**A0A287VK33 (TRANSKETOLASE_1 domain-containing protein), Hordeum vulgare**

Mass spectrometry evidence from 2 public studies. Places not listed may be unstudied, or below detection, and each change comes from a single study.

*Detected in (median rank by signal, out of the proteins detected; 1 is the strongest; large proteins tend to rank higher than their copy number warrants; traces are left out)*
• shoot; rank 29 of 1800 (1 study)
• root; rank 60 of 1900 (1 study)
• root tip; rank 310 of 3900 (1 study)

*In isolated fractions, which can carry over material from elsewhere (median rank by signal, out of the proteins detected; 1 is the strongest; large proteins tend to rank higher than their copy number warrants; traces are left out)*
• root tip, chromosomes; rank 340 of 3400 (1 study)
• root tip, chromosome-depleted fraction; rank 410 of 4200 (1 study)

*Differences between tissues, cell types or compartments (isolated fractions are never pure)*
• Hordeum vulgare | shoot vs root, untreated | 1.9-fold higher (n=3)